**LOC100283242, 40S ribosomal protein S16, Zea mays**

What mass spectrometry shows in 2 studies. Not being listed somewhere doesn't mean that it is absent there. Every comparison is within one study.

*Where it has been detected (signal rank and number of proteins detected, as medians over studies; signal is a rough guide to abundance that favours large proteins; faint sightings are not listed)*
- leaf — rank 410 of 1700 (1 study)
- root — rank 810 of 2200 (1 study)

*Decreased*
- water stress vs well-watered, in leaves of drought-sensitive popcorn inbred line L61 (Zea mays var. everta): 2.8× (n=3)